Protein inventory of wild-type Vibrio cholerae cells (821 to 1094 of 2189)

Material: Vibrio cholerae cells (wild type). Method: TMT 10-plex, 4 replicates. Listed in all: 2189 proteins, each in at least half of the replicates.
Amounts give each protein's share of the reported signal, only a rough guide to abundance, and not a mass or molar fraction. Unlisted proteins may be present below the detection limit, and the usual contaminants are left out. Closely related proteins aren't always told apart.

symbol	protein_name	abundance (%)
rpmF	Large ribosomal subunit protein bL32	0.016
rpe	Ribulose-phosphate 3-epimerase	0.016
VC_0611	Phosphoglucomutase/phosphomannomutase, putative	0.015
ispH	4-hydroxy-3-methylbut-2-enyl diphosphate reductase	0.015
VC_1183	Agglutination protein	0.015
ubiE	Ubiquinone/menaquinone biosynthesis C-methyltransferase UbiE	0.015
VC_A1083	EAL domain-containing protein	0.015
rlmI	Ribosomal RNA large subunit methyltransferase I	0.015
dksA	RNA polymerase-binding transcription factor DksA	0.015
corC	Magnesium and cobalt efflux protein CorC	0.015
trmB	tRNA (guanine-N(7)-)-methyltransferase	0.015
VC_2636	Transcriptional regulator, LysR family	0.015
VC_2039	Nucleoid-associated protein VC_2039	0.015
rraA	Regulator of ribonuclease activity A	0.015
VC_1129	Inosine-guanosine kinase	0.015
VC_0260	Mannosyl-transferase	0.015
vdcA	Diguanylate cyclase VdcA	0.015
aroK	Shikimate kinase	0.015
VC_0524	7,8-dihydroneopterin aldolase	0.015
VC_2065	Chemotaxis protein CheY-3	0.015
rsmH	Ribosomal RNA small subunit methyltransferase H	0.015
VC_1547	Biopolymer transport protein ExbB-related protein	0.015
VC_A0978	Amino acid ABC transporter, periplasmic amino acid-binding protein, putative	0.015
VC_A1069	Methyl-accepting chemotaxis protein	0.015
VC_1673	Transporter, AcrB/D/F family	0.015
VC_A0763	AAA domain-containing protein	0.015
VC_A0346	H-REV 107-related protein	0.015
murF	UDP-N-acetylmuramoyl-tripeptide--D-alanyl-D-alanine ligase	0.015
VC_1703	Uncharacterized protein	0.015
VC_1064	Lipoprotein-related protein	0.015
VC_1983	Peptidase, putative	0.015
VC_1081	Response regulator	0.015
rmf	Ribosome modulation factor	0.015
VC_2465	Sigma-E factor regulatory protein RseB	0.015
VC_0622	Histidine kinase	0.015
VC_0567	Z-ring associated protein G	0.015
trmA	tRNA/tmRNA (uracil-C(5))-methyltransferase	0.015
VC_A1054	NAD(P)-bd_dom domain-containing protein	0.014
VC_1539	Probable ketoamine kinase VC_1539	0.014
VC_0973	Lipoprotein	0.014
VC_A0637	Oxygen-insensitive NAD(P)H nitroreductase	0.014
VC_0697	PilZ domain-containing protein	0.014
VC_1055	Nucleoid-associated protein VC_1055	0.014
VC_0224	Lipopolysaccharide biosynthesis glycosyltransferase, putative	0.014
VC_2386	AAA domain-containing protein	0.014
rluD	Ribosomal large subunit pseudouridine synthase D	0.014
rlmB	23S rRNA (guanosine-2'-O-)-methyltransferase RlmB	0.014
VC_A0759	Arginine ABC transporter, periplasmic arginine-binding protein	0.014
hemG	Protoporphyrinogen IX dehydrogenase [quinone]	0.014
mpl	UDP-N-acetylmuramate--L-alanyl-gamma-D-glutamyl-meso-2,6-diaminoheptandioate ligase	0.014
epsE	Type II secretion system ATPase E	0.014
galK	Galactokinase	0.014
VC_1349	Phosphorelay protein LuxU	0.014
VC_A0584	Glutathione S-transferase, putative	0.014
VC_A0617	Molybdopterin molybdenumtransferase	0.014
trpS	Tryptophan--tRNA ligase	0.014
VC_A0008	Methyl-accepting chemotaxis protein	0.014
VC_0139	DPS family protein	0.014
htpX	Protease HtpX	0.014
VC_2264	UPF0325 protein VC_2264	0.014
nagA	N-acetylglucosamine-6-phosphate deacetylase	0.014
mukF	Chromosome partition protein MukF	0.014
VC_A0807	Phosphate-binding protein	0.014
rsmA	Ribosomal RNA small subunit methyltransferase A	0.014
VC_1674	Periplasmic linker protein, putative	0.014
VC_1638	DNA-binding response regulator	0.014
VC_2548	Translocation and assembly module subunit TamA	0.014
VC_1887	Peptidoglycan binding protein CsiV	0.014
VC_2041	Hydrolase	0.014
VC_2415	Pyruvate dehydrogenase complex repressor	0.014
dnaE	DNA polymerase III subunit alpha	0.014
plsB	Glycerol-3-phosphate acyltransferase	0.014
VC_A0829	Acetyl-CoA synthase	0.014
bsrV	Broad specificity amino-acid racemase	0.014
folD	Bifunctional protein FolD	0.013
VC_A0167	Periplasmic protein	0.013
VC_0736	Isocitrate lyase	0.013
VC_0344	N-acetylmuramoyl-L-alanine amidase	0.013
VC_A0840	Deoxycytidylate deaminase, putative	0.013
mnmE	tRNA modification GTPase MnmE	0.013
VC_1235	Sodium/dicarboxylate symporter	0.013
menC	o-succinylbenzoate synthase	0.013
yihI	Der GTPase-activating protein YihI	0.013
VC_2217	Beta-N-acetylhexosaminidase	0.013
rlmJ	Ribosomal RNA large subunit methyltransferase J	0.013
VC_A0549	PhnA protein	0.013
VC_2165	Arsenate reductase	0.013
VC_2608	ABC transporter, ATP-binding protein	0.013
VC_1907	Cys regulon transcriptional activator	0.013
VC_2685	Methylenetetrahydrofolate reductase	0.013
VC_2439	Methyl-accepting chemotaxis protein	0.013
VC_0190	DNA helicase	0.013
hflD	High frequency lysogenization protein HflD homolog	0.013
lpxA	Acyl-[acyl-carrier-protein]--UDP-N-acetylglucosamine O-acyltransferase	0.013
VC_2474	VisC protein	0.013
VC_2282	Succinylglutamate desuccinylase/Aspartoacylase catalytic domain-containing protein	0.013
VC_2677	Transcriptional repressor, LacI family	0.013
VC_1180	Transport ATP-binding protein CydC	0.013
mukE	Chromosome partition protein MukE	0.013
VC_1776	N-acetylneuraminate lyase, putative	0.013
VC_0522	Beta-ketoadipate enol-lactone hydrolase, putative	0.013
cqsS	CAI-1 autoinducer sensor kinase/phosphatase CqsS	0.013
VC_2497	Uncharacterized protein	0.013
VC_2231	Acyl-coenzyme A dehydrogenase	0.013
VC_A0545	5`-nucleotidase, putative	0.013
ilvE	Branched-chain-amino-acid aminotransferase	0.013
VC_1577	Lipid A biosynthesis lauroyl acyltransferase	0.013
nadE	NH(3)-dependent NAD(+) synthetase	0.013
thrB	Homoserine kinase	0.013
VC_0282	Methyl-accepting chemotaxis protein	0.013
VC_1308	HTH-type transcriptional regulatory protein TyrR	0.013
VC_0414	DUF6701 domain-containing protein	0.012
recB	RecBCD enzyme subunit RecB	0.012
VC_2014	Uncharacterized protein	0.012
lpxL	Lipid A biosynthesis lauroyltransferase	0.012
VC_A0981	PBPb domain-containing protein	0.012
VC_1979	Deoxyguanosinetriphosphate triphosphohydrolase-like protein 1	0.012
rpsT	Small ribosomal subunit protein bS20	0.012
rimO	Ribosomal protein uS12 methylthiotransferase RimO	0.012
VC_1603	PBPb domain-containing protein	0.012
VC_1437	Cation transport ATPase, E1-E2 family	0.012
VC_1197	Chemotaxis protein CheX	0.012
VC_A1115	ParA family protein	0.012
VC_1710	PAS/EAL family protein	0.012
VC_0586	Carbonic anhydrase	0.012
VC_2067	MinD-related protein	0.012
fnr	Fumarate and nitrate reduction regulatory protein	0.012
VC_0239	NodB homology domain-containing protein	0.012
VC_2657	Fumarate reductase iron-sulfur subunit	0.012
VC_1501	Mce/MlaD domain-containing protein	0.012
VC_2126	Flagellar motor switch protein FliM	0.012
VC_0537	Cysteine synthase	0.012
VC_0892	Chemotaxis protein PomA	0.012
VC_0900	GGDEF family protein	0.012
VC_1063	Acyl-CoA thioesterase II	0.012
VC_A0800	CreA protein	0.012
VC_A1087	Anti-sigma F factor antagonist, putative	0.012
VC_2693	Histidine kinase	0.012
VC_A1096	Chemotaxis protein CheY	0.012
pdxH	Pyridoxine/pyridoxamine 5'-phosphate oxidase	0.012
parB	Probable chromosome-partitioning protein ParB	0.012
VC_2131	Flagellar assembly protein FliH	0.012
cobT	Nicotinate-nucleotide--dimethylbenzimidazole phosphoribosyltransferase	0.012
gph	Phosphoglycolate phosphatase	0.012
VC_1503	S1 motif domain-containing protein	0.012
VC_2515	BolA/YrbA family protein	0.012
VC_A0681	3'3'-cGAMP-specific phosphodiesterase 1	0.012
cyaY	Iron-sulfur cluster assembly protein CyaY	0.012
VC_2135	Sigma-54 dependent response regulator	0.012
rlmE	Ribosomal RNA large subunit methyltransferase E	0.012
VC_2418	Thiol:disulfide interchange protein	0.012
nanK	N-acetylmannosamine kinase	0.011
nhaB	Na(+)/H(+) antiporter NhaB	0.011
fabZ	3-hydroxyacyl-[acyl-carrier-protein] dehydratase FabZ	0.011
VC_1697	NAD(P)-bd_dom domain-containing protein	0.011
VC_A0639	AcrA/AcrE family protein	0.011
flgI	Flagellar P-ring protein	0.011
VC_0267	D-isomer specific 2-hydroxyacid dehydrogenase family protein	0.011
VC_1037	Iron-sulfur cluster carrier protein	0.011
VC_0648	Lipoprotein NlpI	0.011
purU	Formyltetrahydrofolate deformylase	0.011
metAS	Homoserine O-succinyltransferase	0.011
VC_0658	C-di-GMP phosphodiesterase A-related protein	0.011
VC_1482	Endopeptidase La	0.011
VC_1745	Succinate-semialdehyde dehydrogenase	0.011
VC_A0894	Probable phosphatase VC_A0894	0.011
VC_2133	Flagellar M-ring protein	0.011
ftsK	DNA translocase FtsK	0.011
VC_0486	Transcriptional regulator, DeoR family	0.011
VC_0232	Capsular polysaccharide biosynthesis protein	0.011
VC_1093	Oligopeptide ABC transporter, permease protein	0.011
darP	Dual-action ribosomal maturation protein DarP	0.011
VC_0306	Thioredoxin	0.011
VC_0784	Sodium/alanine symporter	0.011
VC_1860	Exodeoxyribonuclease III	0.011
VC_0418	dTTP/UTP pyrophosphatase	0.011
VC_1162	Zn_protease domain-containing protein	0.011
VC_A0779	DAO domain-containing protein	0.011
ubiB	Probable protein kinase UbiB	0.011
VC_0399	MSHA biogenesis protein MshI	0.011
VC_2068	Flagellar biosynthesis protein FlhF	0.011
VC_0289	Gluconate utilization system gnt-I transcriptional repressor	0.01
VC_0942	Lipoprotein	0.01
VC_2009	PNPLA domain-containing protein	0.01
VC_2223	Pseudouridine synthase	0.01
murC	UDP-N-acetylmuramate--L-alanine ligase	0.01
cdd	Cytidine deaminase	0.01
trhO	tRNA uridine(34) hydroxylase	0.01
VC_0019	Valine-pyruvate aminotransferase	0.01
VC_1083	CheC domain-containing protein	0.01
VC_2093	GTP cyclohydrolase 1 type 2 homolog	0.01
VC_0993	N-acetylglucosamine repressor	0.01
secE	Protein translocase subunit SecE	0.01
VC_A0189	Response regulator	0.01
VC_A0007	3-hydroxyisobutyrate dehydrogenase, putative	0.01
cspA	Cold shock-like protein CspA	0.01
volA	Lysophospholipase VolA	0.01
xseA	Exodeoxyribonuclease 7 large subunit	0.01
VC_1089	Periplasmic binding protein-related protein	0.01
VC_0886	DUF3549 domain-containing protein	0.01
VC_A0702	Iron-containing alcohol dehydrogenase	0.01
rlmN	Dual-specificity RNA methyltransferase RlmN	0.01
metN	Methionine import ATP-binding protein MetN	0.01
VC_0118	Uroporphyrin-III C-methyltransferase, putative	0.01
fadR	Fatty acid metabolism regulator protein	0.01
VC_A0210	3'3'-cGAMP-specific phosphodiesterase 2	0.01
VC_A1080	Membrane fusion protein (MFP) family protein	0.01
VC_1897	Hit family protein	0.01
VC_A0116	ClpB protein	0.0099
luxQ	Autoinducer 2 sensor kinase/phosphatase LuxQ	0.0099
VC_1895	Lipoprotein	0.0099
VC_2416	2`,3`-cyclic-nucleotide 2`-phosphodiesterase, putative	0.0099
VC_A0002	HTH_55 domain-containing protein	0.0099
VC_0315	CDP-diacylglycerol--serine O-phosphatidyltransferase	0.0099
VC_1803	HTH cro/C1-type domain-containing protein	0.0099
VC_0142	DUF4145 domain-containing protein	0.0099
mgsA	Methylglyoxal synthase	0.0098
queA	S-adenosylmethionine:tRNA ribosyltransferase-isomerase	0.0098
VC_0727	Phosphate-specific transport system accessory protein PhoU	0.0098
VC_A0836	Hexapeptide-repeat containing-acetyltransferase	0.0098
luxU	Phosphorelay protein LuxU	0.0098
fruB	Multiphosphoryl transfer protein	0.0098
VC_A0058	LysM domain-containing protein	0.0098
VC_2567	LysM domain-containing protein	0.0097
VC_A0659	Protein F-related protein	0.0097
VC_0117	HemY protein	0.0097
VC_A0994	Amidinotransferase	0.0097
cysA	Sulfate/thiosulfate import ATP-binding protein CysA	0.0097
VC_A0593	Exopolyphosphatase-related protein	0.0096
thiI	tRNA sulfurtransferase	0.0096
VC_0705	Bifunctional chorismate mutase/prephenate dehydratase	0.0096
VC_0235	Lipopolysaccharide biosynthesis protein, putative	0.0095
VC_1896	Lipoprotein	0.0095
VC_2072	Protease 3	0.0095
VC_1607	HlyD_D23 domain-containing protein	0.0095
VC_1406	Methyl-accepting chemotaxis protein	0.0094
fabH2	Beta-ketoacyl-[acyl-carrier-protein] synthase III 2	0.0094
nadA	Quinolinate synthase	0.0094
VC_0097	Flagellar protein FliL	0.0094
pyrC	Dihydroorotase	0.0094
VC_1033	Cation transport ATPase, E1-E2 family	0.0094
pstB2	Phosphate import ATP-binding protein PstB 2	0.0093
VC_2052	Cytochrome c-type biogenesis protein CcmF	0.0093
VC_A0190	PAS domain-containing protein	0.0093
VC_0672	Phosphoenolpyruvate--protein phosphotransferase	0.0092
VC_A0974	Methyl-accepting chemotaxis protein	0.0092
VC_0977	Thioredoxin domain-containing protein	0.0092
tatA	Sec-independent protein translocase protein TatA	0.0092
VC_A0610	Glyoxalase	0.0091
leuA	2-isopropylmalate synthase	0.0091
VC_0466	Putative pre-16S rRNA nuclease	0.0091
recC	RecBCD enzyme subunit RecC	0.009
VC_A0652	DUF3069 domain-containing protein	0.009
panB	3-methyl-2-oxobutanoate hydroxymethyltransferase	0.009
VC_A0585	Glutathione S-transferase, putative	0.009
rimK	Probable alpha-L-glutamate ligase	0.009
VC_A0658	Methyl-accepting chemotaxis protein	0.009
VC_1077	Uncharacterized protein	0.009
VC_1049	Transcriptional regulator, LysR family	0.0089
iscR	HTH-type transcriptional regulator IscR	0.0089
VC_A1086	Response regulator	0.0089
dctP	C4-dicarboxylate-binding periplasmic protein DctP	0.0089
ftsE	Cell division ATP-binding protein FtsE	0.0089
VC_2613	Phosphoribulokinase	0.0089
VC_1213	Transcriptional regulator, LuxR family	0.0088
VC_1765	Type I site-specific deoxyribonuclease	0.0088
zapD	Cell division protein ZapD	0.0088
mrdA	Peptidoglycan D,D-transpeptidase MrdA	0.0087
VC_0070	DNA-binding protein H-NS-like N-terminal domain-containing protein	0.0087
ftsA	Cell division protein FtsA	0.0087
VC_2094	Type II citrate synthase	0.0087
VC_1234	Exodeoxyribonuclease I	0.0087
cysH	Phosphoadenosine 5'-phosphosulfate reductase	0.0087
VC_2081	High-affinity zinc uptake system protein ZnuA	0.0087